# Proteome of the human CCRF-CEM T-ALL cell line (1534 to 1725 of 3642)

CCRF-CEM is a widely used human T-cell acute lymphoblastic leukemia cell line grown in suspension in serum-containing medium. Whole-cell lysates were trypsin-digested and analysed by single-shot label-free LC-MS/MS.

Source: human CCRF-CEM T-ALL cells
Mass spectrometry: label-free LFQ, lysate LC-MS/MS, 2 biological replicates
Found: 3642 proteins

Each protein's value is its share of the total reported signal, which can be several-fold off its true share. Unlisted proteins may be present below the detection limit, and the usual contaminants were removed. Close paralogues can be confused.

ACACA/ACACB – Acetyl-CoA carboxylase 1 — 53 ppm
RO60 – RNA-binding protein RO60 — 53 ppm
CARM1 – Histone-arginine methyltransferase CARM1 — 53 ppm
PTBP3 – Polypyrimidine tract-binding protein 3 — 53 ppm
TRMT6 – tRNA (adenine(58)-N(1))-methyltransferase non-catalytic subunit TRM6 — 53 ppm
NDUFS3 – NADH dehydrogenase [ubiquinone] iron-sulfur protein 3, mitochondrial — 53 ppm
CUL3 – Cullin-3 — 53 ppm
STK4 – Serine/threonine-protein kinase 4 — 53 ppm
RTN3 – Reticulon-3 — 53 ppm
THOC2 – THO complex subunit 2 — 52 ppm
GTF2F1 – General transcription factor IIF subunit 1 — 52 ppm
VPS29 – Vacuolar protein sorting-associated protein 29 — 52 ppm
MTA1 – Metastasis-associated protein MTA1 — 52 ppm
ATP5ME – ATP synthase F(0) complex subunit e, mitochondrial — 52 ppm
GNPNAT1 – Glucosamine 6-phosphate N-acetyltransferase — 52 ppm
VAV1 – Proto-oncogene vav — 52 ppm
UQCRFS1/UQCRFS1P1 – Cytochrome b-c1 complex subunit Rieske, mitochondrial — 52 ppm
PTPA – Serine/threonine-protein phosphatase 2A activator — 52 ppm
PDCL3 – Phosducin-like protein 3 — 52 ppm
BACC1 – BPTF-associated chromatin complex component 1 — 52 ppm
LZIC – Protein LZIC — 52 ppm
EIF2B1 – Translation initiation factor eIF2B subunit alpha — 52 ppm
PSMF1 – Proteasome inhibitor PI31 subunit — 52 ppm
CPOX – Oxygen-dependent coproporphyrinogen-III oxidase, mitochondrial — 51 ppm
TCF7 – Transcription factor 7 — 51 ppm
PPP3CA – Protein phosphatase 3 catalytic subunit alpha — 51 ppm
ELF1/ELF4 – ETS-related transcription factor Elf-1 — 51 ppm
SAFB2 – Scaffold attachment factor B2 — 51 ppm
IDI1/IDI2 – Isopentenyl-diphosphate Delta-isomerase 1 — 51 ppm
MDC1 – Mediator of DNA damage checkpoint protein 1 — 51 ppm
BUD31 – Protein BUD31 homolog — 51 ppm
TIMM50 – Mitochondrial import inner membrane translocase subunit TIM50 — 51 ppm
DHPS – Deoxyhypusine synthase — 51 ppm
PELP1 – Proline-, glutamic acid- and leucine-rich protein 1 — 51 ppm
WDR87 – WD repeat-containing protein 87 — 50 ppm, detected in 1 of 2
CTR9 – RNA polymerase-associated protein CTR9 homolog — 50 ppm
RRP9 – U3 small nucleolar RNA-interacting protein 2 — 50 ppm
ENY2 – Transcription and mRNA export factor ENY2 — 50 ppm
RAD23A – UV excision repair protein RAD23 homolog A — 50 ppm
KYAT3 – Kynurenine--oxoglutarate transaminase 3 — 50 ppm
UBLCP1 – Ubiquitin-like domain-containing CTD phosphatase 1 — 50 ppm
MMS19 – MMS19 nucleotide excision repair protein homolog — 50 ppm
RDH11 – Retinol dehydrogenase 11 — 50 ppm
SUCLG1 – Succinate--CoA ligase [ADP/GDP-forming] subunit alpha, mitochondrial — 50 ppm
TP53BP1 – TP53-binding protein 1 — 50 ppm
PYCR2 – Pyrroline-5-carboxylate reductase 2 — 50 ppm
ZC3H15 – Zinc finger CCCH domain-containing protein 15 — 50 ppm
GDI1 – Rab GDP dissociation inhibitor alpha — 50 ppm
SIT1 – Signaling threshold-regulating transmembrane adapter 1 — 50 ppm
FAM136A – Protein FAM136A — 50 ppm
SEC16A – Protein transport protein Sec16A — 50 ppm
UBAP2 – Ubiquitin-associated protein 2 — 50 ppm
UQCRH – Cytochrome b-c1 complex subunit 6, mitochondrial — 50 ppm
PAIP1 – Polyadenylate-binding protein-interacting protein 1 — 50 ppm
RBX1 – E3 ubiquitin-protein ligase RBX1 — 49 ppm
CD38 – ADP-ribosyl cyclase/cyclic ADP-ribose hydrolase 1 — 49 ppm
COPS8 – COP9 signalosome complex subunit 8 — 49 ppm
ADAM10 – Disintegrin and metalloproteinase domain-containing protein 10 — 49 ppm
PFDN6 – Prefoldin subunit 6 — 49 ppm
PRPSAP2 – Phosphoribosyl pyrophosphate synthase-associated protein 2 — 49 ppm
MLEC – Malectin — 49 ppm
LSM3 – U6 snRNA-associated Sm-like protein LSm3 — 49 ppm
SRSF10/SRSF12 – Serine/arginine-rich splicing factor 10 — 49 ppm
RCN2 – Reticulocalbin-2 — 49 ppm
NUP107 – Nuclear pore complex protein Nup107 — 49 ppm
FRG1 – Protein FRG1 — 49 ppm
VAMP3 – Vesicle-associated membrane protein 3 — 49 ppm
ZMPSTE24 – CAAX prenyl protease 1 homolog — 49 ppm
GFM1 – Elongation factor G, mitochondrial — 49 ppm
CDC20 – Cell division cycle protein 20 homolog — 49 ppm
GLG1 – Golgi apparatus protein 1 — 49 ppm
RCOR1 – REST corepressor 1 — 49 ppm
NAXE – NAD(P)H-hydrate epimerase — 49 ppm
OSGEP – tRNA N6-adenosine threonylcarbamoyltransferase — 49 ppm
PPME1 – Protein phosphatase methylesterase 1 — 49 ppm
RTF1 – RNA polymerase-associated protein RTF1 homolog — 48 ppm
ADISSP – Adipose-secreted signaling protein — 48 ppm
ETV6 – Transcription factor ETV6 — 48 ppm
CCDC47 – PAT complex subunit CCDC47 — 48 ppm
UCK2 – Uridine-cytidine kinase 2 — 48 ppm
APPL1 – DCC-interacting protein 13-alpha — 48 ppm
CUL4A – Cullin-4A — 48 ppm
CHMP4A – Charged multivesicular body protein 4a — 48 ppm
DCAF1 – DDB1- and CUL4-associated factor 1 — 48 ppm
NRAS – GTPase NRas — 48 ppm
ZC3H4 – Zinc finger CCCH domain-containing protein 4 — 47 ppm
SLC1A5 – Neutral amino acid transporter B(0) — 47 ppm
TK1 – Thymidine kinase, cytosolic — 47 ppm
FAM162A – Protein FAM162A — 47 ppm
KIR3DL2/KIR3DL1/KIR3DS1 – Killer cell immunoglobulin-like receptor 3DL2 — 47 ppm
KDM3B – Lysine-specific demethylase 3B — 47 ppm
NUFIP2 – FMR1-interacting protein NUFIP2 — 47 ppm
IKZF1 – DNA-binding protein Ikaros — 47 ppm
ATP5MF – ATP synthase F(0) complex subunit f, mitochondrial — 47 ppm
DNPH1 – 5-hydroxymethyl-dUMP N-hydrolase — 47 ppm
PSMB7 – Proteasome subunit beta type-7 — 47 ppm
NUP43 – Nucleoporin Nup43 — 47 ppm
NCKAP1L – Nck-associated protein 1-like — 47 ppm
DENR – Density-regulated protein — 47 ppm
PPP4C – Serine/threonine-protein phosphatase 4 catalytic subunit — 47 ppm
TSFM – Elongation factor Ts, mitochondrial — 46 ppm
COX17 – Cytochrome c oxidase copper chaperone — 46 ppm
ZNF706 – Zinc finger protein 706 — 46 ppm
EXOSC6 – Exosome complex component MTR3 — 46 ppm
STRBP – Spermatid perinuclear RNA-binding protein — 46 ppm
SYPL1 – Synaptophysin-like protein 1 — 46 ppm
RAB27A – Ras-related protein Rab-27A — 46 ppm
UFD1 – Ubiquitin recognition factor in ER-associated degradation protein 1 — 46 ppm
TRIM33 – E3 ubiquitin-protein ligase TRIM33 — 46 ppm
YY1/ZFP42 – Transcriptional repressor protein YY1 — 46 ppm
CDK5 – Cyclin-dependent kinase 5 — 46 ppm
NSDHL – Sterol-4-alpha-carboxylate 3-dehydrogenase, decarboxylating — 46 ppm
CAB39 – Calcium-binding protein 39 — 46 ppm
TTK – Dual specificity protein kinase TTK — 46 ppm
SYMPK – Symplekin — 46 ppm
CDK5RAP3 – CDK5 regulatory subunit-associated protein 3 — 45 ppm
CYCS – Cytochrome c — 45 ppm
PFKM – ATP-dependent 6-phosphofructokinase, muscle type — 45 ppm
DUS3L – tRNA-dihydrouridine(47) synthase [NAD(P)(+)]-like — 45 ppm
CHAF1B – Chromatin assembly factor 1 subunit B — 45 ppm
NUP35 – Nucleoporin NUP35 — 45 ppm
CASP2 – Caspase-2 — 45 ppm
ECI2 – Enoyl-CoA delta isomerase 2 — 45 ppm
SUZ12 – Polycomb protein SUZ12 — 45 ppm
XRCC1 – DNA repair protein XRCC1 — 45 ppm
ILK – Scaffold protein ILK — 45 ppm
ARL8A – ADP-ribosylation factor-like protein 8A — 45 ppm
GOLGA3 – Golgin subfamily A member 3 — 45 ppm
EEA1 – Early endosome antigen 1 — 45 ppm
CNP – 2',3'-cyclic-nucleotide 3'-phosphodiesterase — 45 ppm
ELOVL5 – Very long chain fatty acid elongase 5 — 45 ppm
NSD2 – Histone-lysine N-methyltransferase NSD2 — 44 ppm
TRIP13 – Pachytene checkpoint protein 2 homolog — 44 ppm
OGFR – Opioid growth factor receptor — 44 ppm
SEC23A – Protein transport protein Sec23A — 44 ppm
CDK11A/CDK11B – Cyclin-dependent kinase 11A — 44 ppm
NUP88 – Nuclear pore complex protein Nup88 — 44 ppm
VPS16 – Vacuolar protein sorting-associated protein 16 homolog — 44 ppm
NUP62 – Nuclear pore glycoprotein p62 — 44 ppm
THUMPD1 – THUMP domain-containing protein 1 — 44 ppm
IDH3G – Isocitrate dehydrogenase [NAD] subunit gamma, mitochondrial — 44 ppm
CUTA – Protein CutA — 44 ppm
GLRX5 – Glutaredoxin-related protein 5, mitochondrial — 44 ppm
MYCBP – c-Myc-binding protein — 44 ppm
NUP85 – Nuclear pore complex protein Nup85 — 44 ppm
ARMT1 – Damage-control phosphatase ARMT1 — 43 ppm
POLDIP2 – Polymerase delta-interacting protein 2 — 43 ppm
SNAP23 – Synaptosomal-associated protein 23 — 43 ppm
CD2BP2 – CD2 antigen cytoplasmic tail-binding protein 2 — 43 ppm
POLD2 – DNA polymerase delta subunit 2 — 43 ppm
ACBD3 – Golgi resident protein GCP60 — 43 ppm
UBE2E3 – Ubiquitin-conjugating enzyme E2 E3 — 43 ppm
ATP5F1EP2/ATP5F1E – ATP synthase subunit epsilon-like protein, mitochondrial — 43 ppm
ARL1 – ADP-ribosylation factor-like protein 1 — 43 ppm
PPIL4 – Peptidyl-prolyl cis-trans isomerase-like 4 — 43 ppm
PFDN4 – Prefoldin subunit 4 — 43 ppm
NIP7 – 60S ribosome subunit biogenesis protein NIP7 homolog — 43 ppm
GMPR2 – GMP reductase 2 — 43 ppm
GAMT – Guanidinoacetate N-methyltransferase — 43 ppm
RFC1 – Replication factor C subunit 1 — 43 ppm
C12orf57 – Protein C10 — 43 ppm
MPP1 – 55 kDa erythrocyte membrane protein — 43 ppm
MAGED2/TRO – Melanoma-associated antigen D2 — 43 ppm
DBR1 – Lariat debranching enzyme — 42 ppm
UBE2S – Ubiquitin-conjugating enzyme E2 S — 42 ppm
NTMT1 – N-terminal Xaa-Pro-Lys N-methyltransferase 1 — 42 ppm
CRNKL1 – Crooked neck-like protein 1 — 42 ppm
THOC1 – THO complex subunit 1 — 42 ppm
SPCS2 – Signal peptidase complex subunit 2 — 42 ppm
SCAMP1 – Secretory carrier-associated membrane protein 1 — 42 ppm
RPAP3 – RNA polymerase II-associated protein 3 — 42 ppm
ADPRS – ADP-ribosylhydrolase ARH3 — 42 ppm
TBRG4 – FAST kinase domain-containing protein 4 — 42 ppm
AP3M1/AP3M2 – AP-3 complex subunit mu-1 — 42 ppm
EXOSC3 – Exosome complex component RRP40 — 42 ppm
THOC6 – THO complex subunit 6 — 42 ppm
AP3D1 – AP-3 complex subunit delta-1 — 42 ppm
FAF1 – FAS-associated factor 1 — 42 ppm
RBM17 – Splicing factor 45 — 42 ppm
GNL3 – Guanine nucleotide-binding protein-like 3 — 42 ppm
CLPP – ATP-dependent Clp protease proteolytic subunit, mitochondrial — 42 ppm
POFUT1 – GDP-fucose protein O-fucosyltransferase 1 — 42 ppm
NLE1 – Notchless protein homolog 1 — 41 ppm
TRIP12 – E3 ubiquitin-protein ligase TRIP12 — 41 ppm
PKN1 – Serine/threonine-protein kinase N1 — 41 ppm
CUL5 – Cullin-5 — 41 ppm
PBDC1 – Protein PBDC1 — 41 ppm
KIF22 – Kinesin-like protein KIF22 — 41 ppm
RAB18 – Ras-related protein Rab-18 — 41 ppm
GPX7 – Glutathione peroxidase 7 — 41 ppm
IRF2BP2 – Interferon regulatory factor 2-binding protein 2 — 41 ppm
LAMP1 – Lysosome-associated membrane glycoprotein 1 — 41 ppm